== Protein composition of human gingival crevicular fluid from non-progressing periodontitis sites [1-176 of 884] ==

Gingival crevicular fluid is the exudate that seeps from the gingival crevice or periodontal pocket. It carries serum-derived proteins along with material from infiltrating immune cells and the surrounding gingival tissue. Here it was collected on paper strips from pockets of men with periodontitis, at sites whose clinical attachment level stayed unchanged during twelve weeks of weekly monitoring. The search used only a human protein database, so proteins from the oral bacteria were not identified.

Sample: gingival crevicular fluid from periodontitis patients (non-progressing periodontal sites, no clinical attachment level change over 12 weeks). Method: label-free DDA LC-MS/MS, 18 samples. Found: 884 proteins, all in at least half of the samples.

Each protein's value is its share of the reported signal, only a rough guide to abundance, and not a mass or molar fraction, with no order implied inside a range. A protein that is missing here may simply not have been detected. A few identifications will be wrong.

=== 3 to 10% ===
HBB
HP
IGHA1
IGHG1
IGHG2
MPO
TF

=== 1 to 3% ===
A2M
ANXA1
C3
ENO1
HBA1
HPX
IGKC
IGLL5
LTF
LYZ
S100A8
S100A9
TALDO1

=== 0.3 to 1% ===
A1BG
AHSG
ALDOA
ANXA3
APOA1
ARHGDIB
C4A
CAT
CFH
CP
DEFA1
ELANE
FGB
FGG
GAPDH
GC
GSN
H2AC6
H2BC18
H3C1
HBD
HSPA8
IGHG3
IGHG4
IGHM
ITIH1
ITIH2
LCP1
MMP9
MSN
MYH9
ORM1
PCBP3
PFN1
PGK1
PRTN3
S100A12
TKT
TLN1

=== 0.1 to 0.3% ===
ACTN1
ACTN4
AFM
AMBP
AMY1A
ANXA2
ANXA5
ANXA6
APOH
ARHGDIA
CA1
CAP1
CFB
CFL1
CORO1A
ENO3
FABP5
FGA
FLNA
GDI2
GPI
GSTP1
H2AC20
H4C1
HSPA1A
HSPB1
IGHA2
IGHV3OR16-9
IGLC3
IL1RN
ITIH4
KNG1
KRT9
LCN2
LMNB1
MNDA
ORM2
P4HB
PGD
PKM
PLG
PPIA
PRDX1
PRDX2
SERPINA1
SFN
SOD1
TPI1
TPM4
TTR
TXN
VIM
YWHAZ

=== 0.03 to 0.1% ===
APOA2
AZU1
BASP1
CA2
CALM1
CALML3
CALR
CAMP
CAPG
CAPZB
CFI
CLU
CRABP2
CTSG
DSP
EEF2
EZR
F2
FKBP4
FN1
G6PD
GLUL
GRN
GSTO1
HRG
HSP90AA4P
HSPA5
IGKV2-40
IGKV3-20
IGKV3-7
IGKV3D-20
JCHAIN
LDHA
LRG1
LTA4H
MDH2
MMP8
MYL6
NME2
PARK7
PDIA3
PGAM1
PGLYRP1
PIGR
PPIB
RAB7A
RBP4
RETN
RNASE2
RNASE3
S100A11
S100A4
SERPINC1
SH3BGRL3
SPRR1B
SPRR2A
TGM3
TXNDC17
TXNDC5
UBA1
VCL
VTN
WDR1
YWHAB

The most abundant proteins are plasma proteins such as serotransferrin, immunoglobulins, haptoglobin, hemopexin and complement C3. Alongside them are abundant neutrophil products, including myeloperoxidase, S100-A8/A9 (calprotectin), neutrophil elastase, myeloblastin, defensin 1 and lactotransferrin, which fits an inflamed pocket. Hemoglobin chains are prominent too, probably from traces of blood leaking into the crevice, even though visibly blood-stained strips were discarded. Values are shares of total protein intensity rather than amounts. The eighteen samples are separate sites, several taken from the same patient, so they represent fewer individuals than samples.